**nnrD (ADP-dependent (S)-NAD(P)H-hydrate dehydratase), Bacillus subtilis**

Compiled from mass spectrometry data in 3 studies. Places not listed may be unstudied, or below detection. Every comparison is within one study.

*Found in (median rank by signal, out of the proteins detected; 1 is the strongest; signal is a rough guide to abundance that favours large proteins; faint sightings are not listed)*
  spores and germinating cells; rank 990 of 1500 (1 study)

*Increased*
  3% ethanol (60 min) vs untreated, in rsbRA/rsbS stop-codon strain, in Bacillus subtilis PY79 cells with stop codons in rsbRA and rsbS and deletion of other stressosome components: quantified only in Stop ethanol (n=3)
  30 min at 54 °C vs before heat shock, wild type, in Bacillus subtilis cultures grown in LB medium at 37 °C: quantified only in WT 30 min (n=3)
  60 min at 54 °C vs before heat shock, wild type, in Bacillus subtilis cultures grown in LB medium at 37 °C: quantified only in WT 60 min (n=3)